RFS5 Probable galactinol--sucrose galactosyltransferase 5, Arabidopsis thaliana [Q9FND9]

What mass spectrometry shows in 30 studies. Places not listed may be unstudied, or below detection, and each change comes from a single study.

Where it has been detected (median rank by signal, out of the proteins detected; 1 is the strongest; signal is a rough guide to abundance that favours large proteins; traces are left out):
* leaf epidermis — no. 560 of 3700 (1 study)
* leaf epidermis (Arabidopsis thaliana with Fusarium graminearum) — no. 710 of 3600 (1 study)
* root — no. 1500 of 6600 (5 studies, 760 to 2900)
* seedling — no. 2200 of 5000 (12 studies, middle half 2000 to 2600)
* rosette — no. 1800 of 3100 (4 studies, 910 to 3000)
* whole plant — no. 2400 of 4600 (5 studies, 1900 to 2800)
* shoot — no. 2500 of 5200 (4 studies, 2200 to 4200)
* leaf — no. 2100 of 3200 (3 studies, 1500 to 2200)

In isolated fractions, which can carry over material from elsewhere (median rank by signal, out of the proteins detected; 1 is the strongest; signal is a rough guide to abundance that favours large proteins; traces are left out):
* hypocotyl, cytosol — no. 530 of 2900 (1 study)

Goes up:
* whole seedlings of Arabidopsis thaliana Col-0 grown 3 days in the dark | 72 h white light vs 0 h (etiolated) | 1.7-fold (n=3)
* whole seedlings of Arabidopsis thaliana Col-0 grown 3 days in the dark | 96 h white light vs 0 h (etiolated) | 1.8-fold (n=3)
* seedlings of Arabidopsis thaliana Col-0 | 150 mM NaCl for 2 days vs untreated, in Col-0 | 1.6-fold (n=3)
* Arabidopsis thaliana Col-0 plants | nitrogen starvation vs control with nitrogen | 1.6-fold (n=4)
* Arabidopsis thaliana plants | carbon starvation vs control with carbon, in atg8 nine-gene mutant | 1.5-fold (n=4)